Proteins of whole adult Asian citrus psyllids (Diaphorina citri) [1-315 of 630]

Adult Asian citrus psyllids, the sap-feeding insects that spread the bacterium behind citrus greening (Huanglongbing), were frozen and ground whole, and their proteins were identified by shotgun mass spectrometry. The species occurs as blue and non-blue (gray or yellow) colour forms that differ in flight capacity and in how well they transmit the bacterium. Because entire insects were used, the profile mixes flight muscle, gut, fat body, hemolymph and reproductive tissue.

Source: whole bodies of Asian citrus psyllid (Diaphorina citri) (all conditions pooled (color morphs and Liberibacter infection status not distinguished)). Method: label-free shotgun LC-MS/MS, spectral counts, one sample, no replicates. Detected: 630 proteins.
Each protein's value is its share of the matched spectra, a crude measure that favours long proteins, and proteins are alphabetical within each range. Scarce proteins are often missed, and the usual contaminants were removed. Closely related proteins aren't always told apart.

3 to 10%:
LOC103506086 – Actin, muscle isoform X1
LOC103512418 – Myosin heavy chain, muscle-like

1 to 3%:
LOC103505251 – apolipophorins-like
LOC103506594 – H(+)-transporting two-sector ATPase
LOC103508718 – Paramyosin, long form
LOC103510188 – Aconitate hydratase, mitochondrial
LOC103512041 – ATP synthase subunit beta
LOC103514096 – Troponin T isoform X5
LOC103515034 – Myosin regulatory light chain 2
LOC103517423 – Tubulin beta chain
LOC103520899 – Myosin heavy chain, muscle-like
LOC103524328 – Myosin heavy chain, muscle-like isoform X5
LOC103524768 – titin

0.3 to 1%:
LOC103505019 – Titin-like
LOC103505691 – Citrate synthase
LOC103506729 – Pyruvate carboxylase, mitochondrial isoform X1
LOC103506877 – Eukaryotic translation initiation factor 5B isoform X1
LOC103506896 – Succinate--CoA ligase
LOC103507325 – NADH-ubiquinone oxidoreductase 75 kDa subunit, mitochondrial
LOC103507480 – Glycerol-3-phosphate dehydrogenase
LOC103507511 – H(+)-transporting two-sector ATPase
LOC103507575 – obscurin-like
LOC103507752 – Tropomyosin-1 isoform X2
LOC103507786 – Transferrin
LOC103508016 – Uncharacterized protein LOC103508016
LOC103508767 – arginine kinase
LOC103509285 – Heat shock protein 60A
LOC103509286 – Malate dehydrogenase, mitochondrial
LOC103509453 – Basement membrane-specific heparan sulfate proteoglycan core protein
LOC103510015 – ATP synthase subunit d, mitochondrial
LOC103510081 – Cytochrome c oxidase subunit 5A, mitochondrial
LOC103510564 – Cytochrome b-c1 complex subunit 2, mitochondrial
LOC103510637 – Heat shock 70 kDa protein cognate 4
LOC103510946 – Phosphoglycerate kinase
LOC103511460 – ATP synthase F(1) complex subunit delta, mitochondrial
LOC103511889 – Delta-1-pyrroline-5-carboxylate synthase
LOC103511891 – Venom acid phosphatase Acph-1 isoform X1
LOC103512280 – Mitochondrial-processing peptidase subunit beta
LOC103512392 – twitchin-like
LOC103513073 – Malate dehydrogenase
LOC103513217 – 2-oxoglutarate dehydrogenase complex component E1
LOC103513225 – protein disulfide-isomerase
LOC103513332 – alanine transaminase
LOC103513788 – Tubulin alpha chain
LOC103513817 – endoplasmic reticulum chaperone BiP-like
LOC103514051 – Alpha-actinin, sarcomeric
LOC103514141 – Skin secretory protein xP2-like isoform X1
LOC103514396 – Glycerol-3-phosphate dehydrogenase
LOC103514504 – L-glutamate gamma-semialdehyde dehydrogenase
LOC103514781 – Allergen Cr-PI
LOC103514985 – Elongation factor 1-alpha
LOC103515694 – Isocitrate dehydrogenase
LOC103516242 – Spectrin alpha chain
LOC103516640 – Glyceraldehyde-3-phosphate dehydrogenase
LOC103516775 – Neprilysin-2-like
LOC103517401 – pyruvate kinase
LOC103517846 – Arylsulfatase B-like
LOC103518161 – fructose-bisphosphate aldolase
LOC103518187 – Enolase
LOC103518515 – Transgelin
LOC103518844 – Fructose-bisphosphate aldolase
LOC103519081 – Malic enzyme
LOC103520845 – Voltage-dependent anion-selective channel-like
LOC103524445 – Succinate dehydrogenase [ubiquinone] flavoprotein subunit, mitochondrial
LOC103524647 – Uncharacterized protein LOC103524647 isoform X1
LOC103525038 – dihydrolipoyl dehydrogenase
LOC108252078 – Uncharacterized protein LOC108252078
LOC108252384 – Skin secretory protein xP2-like
LOC108253232 – Uncharacterized protein LOC108253232
LOC108253615 – ATP synthase subunit alpha, mitochondrial-like
LOC113469268 – Uncharacterized protein LOC113469268

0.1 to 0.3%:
CSP4 – Chemosensory protein 4
CuZN SOD – superoxide dismutase
LOC103505301 – ATP citrate synthase
LOC103505531 – Adenylate kinase isoenzyme 1-like
LOC103505787 – Muscle LIM protein 1
LOC103505878 – Inorganic pyrophosphatase
LOC103506397 – Superoxide dismutase
LOC103506762 – Alpha-actinin, sarcomeric-like
LOC103506840 – Phenoloxidase subunit 1-like
LOC103507048 – Cytochrome c
LOC103507061 – Calreticulin
LOC103507300 – Leupaxin isoform X1
LOC103507338 – ATP synthase-coupling factor 6, mitochondrial
LOC103507361 – Succinate--CoA ligase
LOC103507387 – Oligomycin sensitivity conferral protein
LOC103507414 – Succinate dehydrogenase [ubiquinone] iron-sulfur subunit, mitochondrial
LOC103507509 – Sarcalumenin
LOC103507521 – thioredoxin-dependent peroxiredoxin
LOC103507908 – L-dopachrome tautomerase yellow-f2-like
LOC103507956 – Peroxiredoxin-5
LOC103508000 – Myosin light chain alkali
LOC103508055 – Heat shock protein 83
LOC103508110 – Uncharacterized protein LOC103508110 isoform X1
LOC103508125 – Phenoloxidase 1-like
LOC103508477 – Trifunctional enzyme subunit alpha, mitochondrial-like
LOC103508490 – enoyl-CoA hydratase
LOC103508596 – Actin-1
LOC103508732 – Actin-5C-like
LOC103509307 – protein disulfide-isomerase
LOC103509384 – Cofilin/actin-depolymerizing factor homolog isoform X1
LOC103509741 – Tubulin beta chain-like
LOC103510009 – ATP synthase subunit gamma
LOC103510182 – Glutathione S-transferase 1-like
LOC103510703 – Protein lethal(2)essential for life-like isoform X1
LOC103511411 – NADH dehydrogenase [ubiquinone] 1 alpha subcomplex subunit 8
LOC103511512 – Triosephosphate isomerase
LOC103511713 – Uncharacterized protein LOC103511713
LOC103511957 – acetyl-CoA C-acyltransferase
LOC103512109 – microtubule-actin cross-linking factor 1, isoforms 1/2/3/5
LOC103512153 – fumarate hydratase
LOC103512394 – Twitchin-like
LOC103512723 – Twitchin-like
LOC103512808 – Dihydrolipoamide acetyltransferase component of pyruvate dehydrogenase complex
LOC103512951 – Alpha-crystallin A chain-like
LOC103513027 – Calponin
LOC103513123 – NADH dehydrogenase [ubiquinone] iron-sulfur protein 3, mitochondrial
LOC103513227 – protein disulfide-isomerase
LOC103513271 – Aldehyde dehydrogenase, mitochondrial
LOC103513529 – Heat shock 70 kDa protein cognate 5 isoform X1
LOC103513598 – Protein anoxia up-regulated
LOC103513816 – glutamine synthetase
LOC103514039 – Glucose-6-phosphate isomerase
LOC103514153 – Endocuticle structural glycoprotein SgAbd-2-like
LOC103514384 – Calcium-transporting ATPase sarcoplasmic/endoplasmic reticulum type
LOC103514425 – 3-ketoacyl-CoA thiolase, mitochondrial isoform X1
LOC103514456 – Isocitrate dehydrogenase
LOC103514746 – V-type proton ATPase subunit B isoform X1
LOC103514844 – Keratin-associated protein 19-2-like isoform X1
LOC103514943 – Cytochrome b-c1 complex subunit 6
LOC103515161 – PDZ and LIM domain protein Zasp-like
LOC103515486 – Uncharacterized protein LOC103515486
LOC103516169 – ADP/ATP translocase
LOC103516448 – Cytochrome c oxidase subunit 5B, mitochondrial-like isoform X1
LOC103516677 – Larval cuticle protein A2B-like
LOC103516741 – Isocitrate dehydrogenase
LOC103516874 – Troponin C-like
LOC103517125 – Cathepsin L1-like
LOC103517402 – pyruvate kinase
LOC103517606 – Paramyosin, short form-like
LOC103517780 – PDZ and LIM domain protein 3 isoform X1
LOC103517970 – isocitrate dehydrogenase (NADP(+))
LOC103518042 – Filamin-A
LOC103518196 – Translation elongation factor 2
LOC103518206 – Serine protease inhibitor 3/4 isoform X1
LOC103518349 – glycogenin glucosyltransferase
LOC103518490 – Uncharacterized protein LOC103518490
LOC103518495 – Dihydrolipoyllysine-residue succinyltransferase component of 2-oxoglutarate dehydrogenase complex, mitochondrial
LOC103518540 – Prisilkin-39-like
LOC103518760 – Apolipophorins
LOC103518886 – Nucleoside diphosphate kinase
LOC103519110 – Malic enzyme
LOC103519217 – 2-oxoglutarate dehydrogenase, mitochondrial-like
LOC103519237 – Uncharacterized protein LOC103519237
LOC103519269 – Spermine oxidase-like isoform X1
LOC103519968 – LOW QUALITY PROTEIN: uncharacterized protein LOC103519968
LOC103519993 – muscle-specific protein 20-like
LOC103520085 – Pyruvate dehydrogenase E1 component subunit beta
LOC103520562 – DNA-directed RNA polymerase II subunit RPB1-like
LOC103520723 – Cuticle protein 12.5-like
LOC103521262 – Cathepsin F-like
LOC103521554 – Ferritin
LOC103521815 – transketolase
LOC103521981 – ATP synthase subunit alpha, mitochondrial-like
LOC103522210 – CDGSH iron-sulfur domain-containing protein 2 homolog
LOC103522353 – Troponin I
LOC103522838 – Apyrase-like
LOC103523001 – Muscle LIM protein Mlp84B-like
LOC103523199 – Vitellogenin-A1-like
LOC103523236 – Heat shock 70 kDa protein cognate 4
LOC103523383 – Phosphatidylethanolamine-binding protein 1-like
LOC103523836 – Chitinase-like protein EN03
LOC103524945 – Heat shock 70 kDa protein cognate 2-like isoform X2
LOC103525042 – Uncharacterized protein LOC103525042
LOC108252712 – Peptidyl-prolyl cis-trans isomerase
LOC108253180 – NADH dehydrogenase [ubiquinone] 1 beta subcomplex subunit 10
LOC108254399 – Zinc finger protein 512B-like
LOC113465291 – Fatty acid synthase
LOC113467714 – phosphoglycerate mutase (2,3-diphosphoglycerate-dependent)
LOC113470005 – 2-oxoglutarate dehydrogenase-like, mitochondrial
LOC113472160 – Fatty acid synthase-like
LOC113472242 – Flightin-like
Q0PWT1 – Cytochrome b-c1 complex subunit Rieske, mitochondrial
Q0PXV5 – peptidylprolyl isomerase
Q0PXW9 – ATP synthase subunit b
RpL17 – Large ribosomal subunit protein uL22

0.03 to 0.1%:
LOC103504813 – Gelsolin-like
LOC103504905 – cuticle protein 19.8-like
LOC103505110 – Pollen-specific leucine-rich repeat extensin-like protein 2
LOC103505237 – Transcriptional activator protein Pur-beta isoform X5
LOC103505344 – 10 kDa heat shock protein, mitochondrial
LOC103505538 – NADH dehydrogenase [ubiquinone] flavoprotein 1, mitochondrial
LOC103505561 – 60S acidic ribosomal protein P0
LOC103505600 – Annexin
LOC103505627 – Probable 4-coumarate--CoA ligase 1
LOC103505812 – Transgelin
LOC103505866 – Pyrroline-5-carboxylate reductase
LOC103505958 – Uncharacterized protein LOC103505958
LOC103506000 – Tubulin beta chain
LOC103506300 – Troponin C-like
LOC103506392 – folate gamma-glutamyl hydrolase
LOC103506515 – Uncharacterized protein LOC103506515
LOC103506688 – 40S ribosomal protein S14
LOC103506956 – Glutathione-independent glyoxalase DJR-1.1-like
LOC103506989 – 60S ribosomal protein L13
LOC103507240 – Uncharacterized protein LOC103507240
LOC103507242 – Pyruvate dehydrogenase E1 component subunit beta
LOC103507248 – acetyl-CoA carboxylase 1-like
LOC103507347 – 60S ribosomal protein L4-like
LOC103507435 – Spectrin beta chain
LOC103507537 – 85/88 kDa calcium-independent phospholipase A2-like
LOC103507559 – RNA-binding protein squid isoform X1
LOC103507846 – Profilin
LOC103507855 – Cuticle protein 7-like
LOC103508190 – Uncharacterized protein LOC103508190
LOC103508248 – Glyoxalase domain-containing protein 4
LOC103508448 – Large ribosomal subunit protein uL16
LOC103508661 – Uncharacterized protein LOC103508661 isoform X1
LOC103508771 – NADH-ubiquinone oxidoreductase subunit 8
LOC103508942 – Endocuticle structural glycoprotein SgAbd-2-like
LOC103509011 – Regulator of microtubule dynamics protein 1
LOC103509111 – Aminopeptidase N
LOC103509302 – Probable protein disulfide-isomerase ER-60
LOC103509550 – dihydropyrimidinase
LOC103509664 – Cytochrome c oxidase subunit 4
LOC103510146 – Lamin Dm0
LOC103510507 – 40S ribosomal protein S8-like
LOC103510569 – Pro-resilin-like isoform X1
LOC103510596 – NADH dehydrogenase [ubiquinone] 1 alpha subcomplex subunit 7
LOC103510738 – Heat shock protein 83-like
LOC103511108 – Heat shock protein 83
LOC103511519 – Uncharacterized protein LOC103511519
LOC103511709 – Cuticle protein 12.5-like
LOC103511780 – Large ribosomal subunit protein eL6
LOC103512056 – Cathepsin B
LOC103512186 – Cuticle protein 8-like
LOC103512238 – hydroxyacylglutathione hydrolase
LOC103512376 – Uncharacterized protein LOC103512374
LOC103512534 – Small ribosomal subunit protein RACK1
LOC103512636 – Catalase-like
LOC103512724 – Twitchin-like
LOC103512747 – 14-3-3 protein epsilon
LOC103512792 – Glutathione S-transferase 1
LOC103513455 – Uncharacterized protein LOC103513455
LOC103513553 – Carboxylic ester hydrolase
LOC103513620 – Staphylococcal nuclease domain-containing protein 1
LOC103513941 – Heat shock protein 70 A1-like
LOC103514031 – Adhesive plaque matrix protein-like
LOC103514032 – Pupal cuticle protein-like
LOC103514323 – Heat shock protein 83
LOC103514494 – Uncharacterized abhydrolase domain-containing protein DDB_G0269086-like isoform X1
LOC103514550 – Histone H2A
LOC103514559 – RNA-binding protein squid-like isoform X1
LOC103514654 – ATP-dependent RNA helicase
LOC103514702 – Cytochrome c1, heme protein, mitochondrial
LOC103514744 – V-type proton ATPase subunit B
LOC103514987 – Large ribosomal subunit protein uL2
LOC103515160 – PDZ and LIM domain protein Zasp-like isoform X1
LOC103515208 – Elongation factor 1-beta
LOC103515247 – Uncharacterized protein LOC103515247
LOC103515307 – Uncharacterized protein LOC103515307
LOC103515549 – 3-hydroxyacyl-CoA dehydrogenase
LOC103515736 – cAMP-dependent protein kinase type I regulatory subunit
LOC103515738 – Uncharacterized protein LOC103515738 isoform X1
LOC103516225 – Large ribosomal subunit protein P2
LOC103516289 – Proline dehydrogenase
LOC103516351 – Large ribosomal subunit protein P1
LOC103516383 – Collagen alpha-5(IV) chain
LOC103516683 – Myc box-dependent-interacting protein 1
LOC103516929 – MICOS complex subunit MIC60
LOC103517165 – Uncharacterized protein LOC103517165
LOC103517300 – ATP synthase F1 subunit epsilon
LOC103517370 – cytosolic non-specific dipeptidase-like
LOC103517467 – V-type proton ATPase subunit C
LOC103517567 – Tubulin alpha chain
LOC103517628 – Bifunctional 3'-phosphoadenosine 5'-phosphosulfate synthase-like
LOC103517980 – Isocitrate dehydrogenase
LOC103518081 – Glutamate dehydrogenase
LOC103518120 – Very low-density lipoprotein receptor-like
LOC103518304 – Histone H2B
LOC103518306 – Histone H1-like
LOC103518331 – RutC family protein C23G10.2
LOC103518851 – Titin
LOC103518880 – Electron transfer flavoprotein subunit beta
LOC103519073 – Annexin
LOC103519259 – Protein lingerer-like
LOC103519345 – Uncharacterized protein LOC103519345
LOC103519478 – Regucalcin-like
LOC103519656 – Histone H4
LOC103519743 – Probable delta-1-pyrroline-5-carboxylate synthase
LOC103519819 – 40S ribosomal protein S10-like
LOC103520002 – Uncharacterized protein LOC103520002 isoform X1
LOC103520095 – 60S ribosomal protein L4-B-like
LOC103520151 – Neprilysin-2-like
LOC103520645 – Adenylate kinase isoenzyme 1-like
LOC103520694 – LOW QUALITY PROTEIN: uncharacterized protein LOC103520694
LOC103520996 – Uncharacterized protein LOC103520996
LOC103521004 – Uncharacterized protein LOC103521004
LOC103521458 – Cytochrome b-c1 complex subunit 7
LOC103521675 – Isocitrate dehydrogenase
LOC103521979 – phosphoglucomutase (alpha-D-glucose-1,6-bisphosphate-dependent)
LOC103522423 – Probable pyruvate dehydrogenase E1 component subunit alpha, mitochondrial
LOC103522857 – Uncharacterized protein LOC103522857
LOC103523162 – Fatty acid-binding protein, muscle
LOC103523348 – Four and a half LIM domains protein 2 isoform X1
LOC103523349 – Uncharacterized protein LOC103523349
LOC103523841 – protein disulfide-isomerase
LOC103524175 – 40S ribosomal protein S7
LOC103524482 – 40S ribosomal protein S25
LOC108252951 – Thioredoxin reductase 1, mitochondrial-like
LOC113465407 – Transitional endoplasmic reticulum ATPase-like
LOC113468864 – Twitchin-like
LOC113472388 – Uncharacterized protein LOC113472388
OBP9 – Odorant binding protein 9
Q0PWV3 – Putative ribosomal protein L3e

Flight muscle leads the list: several muscle myosin heavy chains, muscle actin, paramyosin, troponin T, tropomyosin, titin, twitchin and arginine kinase, the invertebrate phosphagen kinase that buffers ATP in muscle. Mitochondrial ATP synthase subunits and citric acid cycle enzymes such as aconitase and citrate synthase are also highly ranked, consistent with the high energy demand of flight muscle. Apolipophorin, the lipid carrier of insect hemolymph, is also among the most abundant proteins.